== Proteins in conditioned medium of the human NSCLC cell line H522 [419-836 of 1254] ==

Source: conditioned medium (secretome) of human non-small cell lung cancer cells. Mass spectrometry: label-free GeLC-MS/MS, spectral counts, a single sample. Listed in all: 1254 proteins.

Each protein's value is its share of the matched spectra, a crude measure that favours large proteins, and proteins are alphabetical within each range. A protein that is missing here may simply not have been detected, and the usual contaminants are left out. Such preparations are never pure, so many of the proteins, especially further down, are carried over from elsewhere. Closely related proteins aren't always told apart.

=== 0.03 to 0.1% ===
Gene,Accession,Known location
AAMDC,Q9H7C9,cytoplasm
AASDHPPT,Q9NRN7,cytoplasm and cytosol
ABHD14B,Q96IU4,cytoplasm and nucleus
ACACA,Q13085,cytoplasm and cytosol
ACAT1,P24752,mitochondrion
ACAT2,Q9BWD1,cytoplasm and cytosol
ACP1,P24666,cytoplasm
ADAM10,O14672,cell membrane and Golgi
ADAM15,Q13444,endomembrane system and cell junction
ADAM9,Q13443,cell membrane and secreted
ADGRG6,Q86SQ4,cell membrane
ADH5,P11766,cytoplasm
ADM,P35318,secreted
ADSL,P30566,
ADSS2,P30520,cytoplasm and mitochondrion
AIF1L,Q9BQI0,cytoplasm and cytoskeleton
AK1,P00568,cytoplasm
AK2,P54819,mitochondrion
ALDH9A1,P49189,cytoplasm and cytosol
ALYREF,Q86V81,nucleus and cytoplasm
ANP32A,P39687,nucleus and cytoplasm
AP1G1,O43747,Golgi and cytoplasmic vesicle
AP1M1,Q9BXS5,Golgi and cytoplasmic vesicle
AP2M1,Q96CW1,cell membrane and membrane
APEH,P13798,cytoplasm
API5,Q9BZZ5,nucleus and cytoplasm
ARF1,P84077,Golgi and synapse
ARPC1B,O15143,cytoplasm and cytoskeleton
ARPC3,O15145,cytoplasm and cytoskeleton
ARPC4,P59998,cytoplasm and cytoskeleton
ASRGL1,Q7L266,cytoplasm
ATP5F1A,P25705,mitochondrion and cell membrane
ATP6AP1,Q15904,endoplasmic reticulum and cytoplasmic vesicle
ATP6V1A,P38606,cytoplasm and cytosol
B2M,P61769,secreted and cell surface
B3GAT3,O94766,Golgi
BCCIP,Q9P287,nucleus and cytoplasm
BLMH,Q13867,cytoplasm and cytoplasmic granule
BLVRA,P53004,cytoplasm and cytosol
BLVRB,P30043,cytoplasm
BMP1,P13497,Golgi and secreted
BSG,P35613,melanosome and cell membrane
BUB3,O43684,nucleus and chromosome
C1QBP,Q07021,mitochondrion and nucleus
C1S,P09871,secreted and cell surface
CADM1,Q9BY67,cell membrane and synapse
CAPRIN1,Q14444,cytoplasm and cytoplasmic ribonucleoprotein granule
CAPZA1,P52907,cytoplasm and cytoskeleton
CARS1,P49589,cytoplasm
CBR1,P16152,cytoplasm
CBS,P35520,cytoplasm and nucleus
CBX3,Q13185,nucleus
CCAR2,Q8N163,nucleus and cytoplasm
CCDC124,Q96CT7,cytoplasm and cytoskeleton
CD81,P60033,cell membrane and basolateral cell membrane
CDV3,Q9UKY7,cytoplasm
CFL2,Q9Y281,nucleus and cytoplasm
CHGA,P10645,secreted and cytoplasmic vesicle
CHST14,Q8NCH0,Golgi
CLIC1,O00299,nucleus and cytoplasm
CLIP1,P30622,cytoplasm and cytoskeleton
CLTA,P09496,cytoplasmic vesicle membrane and membrane
CLUH,O75153,cytoplasm and cytoplasmic granule
CMPK1,P30085,nucleus and cytoplasm
CNBP,P62633,nucleus and cytoplasm
CNN2,Q99439,
COPB1,P53618,cytoplasm and Golgi
COPE,O14579,cytoplasm and Golgi
COPS2,P61201,cytoplasm and nucleus
COPS4,Q9BT78,cytoplasm and nucleus
COPS6,Q7L5N1,nucleus and cytoplasm
CPE,P16870,cytoplasmic vesicle and secretory vesicle
CPSF1,Q10570,nucleus and nucleoplasm
CRIP2,P52943,
CRK,P46108,cytoplasm and cell membrane
CRMP1,Q14194,cytoplasm and cytoskeleton
CRYZ,Q08257,cytoplasm
CST3,P01034,secreted
CSTB,P04080,cytoplasm and nucleus
CTPS1,P17812,cytoplasm and cytosol
CTSA,P10619,lysosome
CTSB,P07858,lysosome and melanosome
CTSV,O60911,lysosome
CTTN,Q14247,cytoplasm and cytoskeleton
CUL1,Q13616,
CUL2,Q13617,nucleus
CYCS,P99999,mitochondrion
CYFIP1,Q7L576,cytoplasm and perinuclear region
DBNL,Q9UJU6,cytoplasm and cytoskeleton
DCTD,P32321,
DCTN1,Q14203,cytoplasm and cytoskeleton
DCTN2,Q13561,cytoplasm and cytoskeleton
DCTPP1,Q9H773,mitochondrion and nucleus
DCXR,Q7Z4W1,membrane
DDAH2,O95865,cytoplasm and mitochondrion
DDT,P30046,cytoplasm
DFFA,O00273,cytoplasm
DHX15,O43143,nucleus and nucleolus
DNAJB11,Q9UBS4,endoplasmic reticulum
DNAJC9,Q8WXX5,nucleus and cytoplasm
DSTN,P60981,
DTYMK,P23919,
DUSP3,P51452,nucleus and cytoplasm
DUT,P33316,nucleus and mitochondrion
ECH1,Q13011,mitochondrion and peroxisome
ECHS1,P30084,mitochondrion
ECI1,P42126,mitochondrion
EEA1,Q15075,cytoplasm and early endosome membrane
EEF1B2,P24534,
EFHD2,Q96C19,membrane raft
EIF1AX,P47813,cytoplasm
EIF2B1,Q14232,cytoplasm and cytosol
EIF3C,Q99613,cytoplasm
EIF3E,P60228,cytoplasm and nucleus
EIF3F,O00303,cytoplasm
EIF3G,O75821,cytoplasm and nucleus
EIF3H,O15372,cytoplasm
EIF3I,Q13347,cytoplasm
EIF3M,Q7L2H7,cytoplasm
EIF4A3,P38919,nucleus and cytoplasm
EIF4B,P23588,
EIF4G1,Q04637,cytoplasm and nucleus
EIF5,P55010,cytoplasm
EIF5B,O60841,cytoplasm
EIF6,P56537,cytoplasm and nucleus
ELAVL1,Q15717,cytoplasm and nucleus
EPHA5,P54756,cell membrane and cell projection
ERH,P84090,nucleus
ERP29,P30040,endoplasmic reticulum and melanosome
FAH,P16930,
FDPS,P14324,cytoplasm
FH,P07954,mitochondrion and cytoplasm
FKBP1A,P62942,cytoplasm and cytosol
FSTL1,Q12841,secreted
FUS,P35637,nucleus
GAA,P10253,lysosome
GALNT2,Q10471,Golgi and secreted
GATD3,P0DPI2,mitochondrion
GGCT,O75223,
GLA,P06280,lysosome
GLRX3,O76003,cytoplasm and cytosol
GM2A,P17900,lysosome
GMPS,P49915,cytoplasm and cytosol
GNB1,P62873,
GPS1,Q13098,cytoplasm and nucleus
GRN,P28799,secreted and lysosome
GRPEL1,Q9HAV7,mitochondrion
GSN,P06396,cytoplasm and cytoskeleton
H2AC14,Q99878,nucleus and chromosome
H2BC13,Q99880,nucleus and chromosome
HAGH,Q16775,mitochondrion and cytoplasm
HDAC1,Q13547,nucleus
HEBP1,Q9NRV9,cytoplasm
HEXB,P07686,lysosome and cytoplasmic vesicle
HIBCH,Q6NVY1,mitochondrion
HLA-A,P04439,cell membrane and endoplasmic reticulum
HMGA1,P17096,nucleus and chromosome
HMGB3,O15347,nucleus and chromosome
HNRNPDL,O14979,nucleus and cytoplasm
HNRNPF,P52597,nucleus and nucleoplasm
HNRNPH3,P31942,nucleus
HNRNPR,O43390,nucleus and microsome
HSD17B10,Q99714,mitochondrion
HSPA13,P48723,microsome and endoplasmic reticulum
HSPE1,P61604,mitochondrion
ICAM5,Q9UMF0,membrane
IDI1,Q13907,peroxisome
IMPA1,P29218,cytoplasm
ISOC1,Q96CN7,
ITGAV,P06756,cell membrane and cell junction
JPT1,Q9UK76,nucleus and cytoplasm
KHDRBS1,Q07666,nucleus and cytoplasm
KPNA2,P52292,cytoplasm and nucleus
KPNA4,O00629,cytoplasm and nucleus
KRT8,P05787,cytoplasm and nucleus
KTN1,Q86UP2,endoplasmic reticulum
LACTB2,Q53H82,mitochondrion
LAMA4,Q16363,secreted and extracellular space
LAP3,P28838,cytoplasm
LARS1,Q9P2J5,cytoplasm
LDLR,P01130,cell membrane and membrane
LGALS1,P09382,secreted and extracellular space
LGALS3BP,Q08380,secreted and extracellular space
LMAN2,Q12907,endoplasmic reticulum and Golgi
LOXL2,Q9Y4K0,secreted and extracellular space
LTBP4,Q8N2S1,secreted and extracellular space
MANBA,O00462,lysosome
MARCKS,P29966,cell membrane and cytoplasm
MAT2B,Q9NZL9,
METRNL,Q641Q3,secreted
MIF,P14174,secreted and cytoplasm
MINPP1,Q9UNW1,endoplasmic reticulum and secreted
MMP11,P24347,secreted and extracellular space
MOB1A,Q9H8S9,
MRC2,Q9UBG0,membrane
MRI1,Q9BV20,nucleus and cytoplasm
MRTO4,Q9UKD2,nucleus and nucleolus
MTPN,P58546,cytoplasm and nucleus
MTREX,P42285,nucleus and nucleoplasm
MYL12A,P19105,
MYL6,P60660,
NAA10,P41227,cytoplasm and nucleus
NACA,Q13765,cytoplasm and nucleus
NANS,Q9NR45,
NAP1L4,Q99733,nucleus and cytoplasm
NARS1,O43776,cytoplasm
NCKAP1,Q9Y2A7,cell membrane and cell projection
NECTIN2,Q92692,cell membrane
NEU1,Q99519,lysosome and cell membrane
NIF3L1,Q9GZT8,cytoplasm and nucleus
NIT2,Q9NQR4,cytoplasm
NLN,Q9BYT8,mitochondrion and cytoplasm
NPC2,P61916,secreted and endoplasmic reticulum
NPTX1,Q15818,secreted and cytoplasmic vesicle
NQO1,P15559,cytoplasm and cytosol
NSFL1C,Q9UNZ2,nucleus and Golgi
NT5DC1,Q5TFE4,
P3H1,Q32P28,endoplasmic reticulum and secreted
PABPC4,Q13310,cytoplasm
PAFAH1B1,P43034,cytoplasm and cytoskeleton
PAFAH1B2,P68402,cytoplasm
PAFAH1B3,Q15102,cytoplasm
PBDC1,Q9BVG4,
PCBP1,Q15365,nucleus and cytoplasm
PCBP2,Q15366,nucleus and cytoplasm
PCNP,Q8WW12,nucleus
PCSK1N,Q9UHG2,secreted and Golgi
PDAP1,Q13442,
PDCD5,O14737,
PDCD6,O75340,endoplasmic reticulum and cytoplasmic vesicle
PDXK,O00764,cytoplasm and cytosol
PFN2,P35080,cytoplasm and cytoskeleton
PGLS,O95336,cytoplasm
PGP,A6NDG6,
PHF5A,Q7RTV0,nucleus
PI15,O43692,secreted
PIR,O00625,nucleus and cytoplasm
PITPNB,P48739,Golgi and endoplasmic reticulum
PLOD3,O60568,rough endoplasmic reticulum and endoplasmic reticulum
PLS3,P13797,cytoplasm
PNPO,Q9NVS9,
POLR2H,P52434,nucleus and nucleolus
PPCS,Q9HAB8,
PPID,Q08752,cytoplasm and nucleus
PPIL3,Q9H2H8,
PPM1G,O15355,cytoplasm and membrane
PPME1,Q9Y570,
PPP5C,P53041,nucleus and cytoplasm
PPT1,P50897,lysosome and secreted
PRCP,P42785,lysosome
PRDX3,P30048,mitochondrion and cytoplasm
PRDX5,P30044,mitochondrion and cytoplasm
PRKCSH,P14314,endoplasmic reticulum
PRMT5,O14744,cytoplasm and nucleus
PROS1,P07225,secreted
PRPF19,Q9UMS4,nucleus and nucleoplasm
PRPS1,P60891,
PSMB4,P28070,cytoplasm and nucleus
PSMB6,P28072,cytoplasm and nucleus
PSMB7,Q99436,cytoplasm and nucleus
PSMC1,P62191,cytoplasm and nucleus
PSMC2,P35998,cytoplasm
PSMC3,P17980,cytoplasm and nucleus
PSMC4,P43686,cytoplasm and nucleus
PSMC6,P62333,cytoplasm and nucleus
PSMD1,Q99460,
PSMD12,O00232,
PSMD13,Q9UNM6,
PSMD7,P51665,
PSMD9,O00233,
PSME2,Q9UL46,
PSPH,P78330,cytoplasm and cytosol
PTGDS,P41222,rough endoplasmic reticulum and nucleus
PTPA,Q15257,cytoplasm and nucleus
PUF60,Q9UHX1,nucleus
PVR,P15151,cell membrane and secreted
PXDN,Q92626,secreted and extracellular space
PYCARD,Q9ULZ3,cytoplasm and inflammasome
QPCT,Q16769,secreted
QPRT,Q15274,
RAB11B,Q15907,recycling endosome membrane and cytoplasmic vesicle
RAB5C,P51148,cell membrane and early endosome membrane
RAC1,P63000,cell membrane and melanosome
RAD23B,P54727,nucleus and cytoplasm
RANBP1,P43487,
RARS1,P54136,cytoplasm and cytosol
RBBP4,Q09028,nucleus and chromosome
RBM3,P98179,nucleus and cytoplasm
RBM8A,Q9Y5S9,nucleus and cytoplasm
RNASE4,P34096,secreted
RO60,P10155,cytoplasm
ROCK2,O75116,cytoplasm and cell membrane
RPL12,P30050,cytoplasm
RPLP2,P05387,
RPS11,P62280,cytoplasm and nucleus
RPS15A,P62244,cytoplasm and nucleus
RPS16,P62249,cytoplasm and nucleus
RPS17,P08708,cytoplasm and nucleus
RPS18,P62269,cytoplasm
RPS19,P39019,cytoplasm and nucleus
RPS20,P60866,cytoplasm
RPS21,P63220,cytoplasm and cytosol
RPS4X,P62701,cytoplasm and nucleus
RPS5,P46782,cytoplasm and nucleus
RTRAF,Q9Y224,nucleus and cytoplasm
SAE1,Q9UBE0,nucleus
SAFB,Q15424,nucleus
SARNP,P82979,nucleus
SBDS,Q9Y3A5,cytoplasm and nucleus
SDCBP,O00560,cell junction and focal adhesion
SDK2,Q58EX2,cell membrane and synapse
SEC13,P55735,cytoplasmic vesicle and copii-coated vesicle membrane
SEC23A,Q15436,cytoplasmic vesicle and copii-coated vesicle membrane
SEC24C,P53992,cytoplasmic vesicle and copii-coated vesicle membrane
SEC31A,O94979,cytoplasm and cytoplasmic vesicle
SEMA3D,O95025,secreted
SEMA4C,Q9C0C4,postsynaptic density membrane and cytoplasmic vesicle
SEPHS1,P49903,cell membrane and nucleus
SEZ6L2,Q6UXD5,cell membrane and endoplasmic reticulum
SF3A1,Q15459,nucleus
SF3A3,Q12874,nucleus
SKP1,P63208,
SLC3A2,P08195,apical cell membrane and cell membrane
SLK,Q9H2G2,cytoplasm
SMARCC1,Q92922,nucleus and cytoplasm
SMS,P52788,
SNRPA,P09012,nucleus
SNRPA1,P09661,nucleus
SNRPB,P14678,cytoplasm and cytosol
SNRPD2,P62316,cytoplasm and cytosol
SNRPD3,P62318,cytoplasm and cytosol
SNX12,Q9UMY4,membrane
SNX3,O60493,early endosome and cytoplasmic vesicle
SOD1,P00441,cytoplasm and nucleus
SOD2,P04179,mitochondrion
SRI,P30626,cytoplasm and sarcoplasmic reticulum membrane
SRM,P19623,
SRP14,P37108,cytoplasm
SRSF9,Q13242,nucleus
ST13,P50502,cytoplasm
STAG2,Q8N3U4,nucleus and chromosome
SUB1,P53999,nucleus
SUMO1,P63165,nucleus and cytoplasm
SUMO2,P61956,nucleus and pml body
SUPT16H,Q9Y5B9,nucleus and chromosome
SUPT6H,Q7KZ85,nucleus
SWAP70,Q9UH65,cytoplasm and cell membrane
TAGLN2,P37802,
TATDN1,Q6P1N9,nucleus
TBCB,Q99426,cytoplasm and cytoskeleton
TBCD,Q9BTW9,cell junction and tight junction
TCEA1,P23193,nucleus
TCERG1,O14776,nucleus
TGFB1,P01137,secreted and extracellular space
THOP1,P52888,cytoplasm
TIA1,P31483,nucleus and cytoplasm
TIPRL,O75663,cytoplasm
TK1,P04183,cytoplasm
TMEM132A,Q24JP5,Golgi and endoplasmic reticulum
TPD52,P55327,
TPD52L2,O43399,
TPM2,P07951,cytoplasm and cytoskeleton
TPM4,P67936,cytoplasm and cytoskeleton
TPP2,P29144,cytoplasm and nucleus
TPT1,P13693,cytoplasm
TSNAX,Q99598,cytoplasm and perinuclear region
TUBB,P07437,cytoplasm and cytoskeleton
TUFM,P49411,mitochondrion
TWF2,Q6IBS0,cytoplasm and cytoskeleton
TXNL1,O43396,cytoplasm and nucleus
UAP1,Q16222,cytoplasm and cytosol
UBA2,Q9UBT2,cytoplasm and nucleus
UBE2H,P62256,
UBE2K,P61086,cytoplasm
UBE2L3,P68036,nucleus and cytoplasm
UBE2N,P61088,nucleus and cytoplasm
UBE2V1,Q13404,nucleus
UCHL5,Q9Y5K5,cytoplasm and nucleus
UFC1,Q9Y3C8,
UFD1,Q92890,nucleus and cytoplasm
UGGT1,Q9NYU2,endoplasmic reticulum
UGP2,Q16851,cytoplasm
UPF1,Q92900,cytoplasm and p-body
USP5,P45974,cytoplasm and stress granule
VAT1,Q99536,cytoplasm and mitochondrion
VBP1,P61758,cytoplasm and nucleus
VPS26A,O75436,cytoplasm and endosome membrane
VPS29,Q9UBQ0,cytoplasm and membrane
VPS35,Q96QK1,cytoplasm and membrane
WDR5,P61964,nucleus
WDR77,Q9BQA1,nucleus and cytoplasm
XPNPEP1,Q9NQW7,cytoplasm and cytosol
YKT6,O15498,cytoplasm and cytosol
YWHAB,P31946,cytoplasm and melanosome

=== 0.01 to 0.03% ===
Gene,Accession,Known location
ACTR1A,P61163,cytoplasm and cytoskeleton
CBX1,P83916,nucleus
COCH,O43405,secreted and extracellular space
COPB2,P35606,cytoplasm and cytosol
DNAJA1,P31689,membrane and cytoplasm
EIF1,P41567,cytoplasm
GALNT16,Q8N428,Golgi
GPX4,P36969,mitochondrion and cytoplasm
HNRNPA0,Q13151,nucleus
HSP90AB2P,Q58FF8,cytoplasm
PAIP1,Q9H074,cytoplasm
PFDN5,Q99471,nucleus and cytoplasm
PROCR,Q9UNN8,membrane
RAB7A,P51149,cytoplasmic vesicle and phagosome membrane
RPA1,P27694,nucleus and pml body
RPS14,P62263,cytoplasm and nucleus
SF1,Q15637,nucleus
SF3A2,Q15428,nucleus
TCOF1,Q13428,nucleus and nucleolus
TRAPPC3,O43617,Golgi and endoplasmic reticulum
TYMS,P04818,nucleus and cytoplasm
VARS1,P26640,
XPO5,Q9HAV4,nucleus and cytoplasm
XPO7,Q9UIA9,cytoplasm and nucleus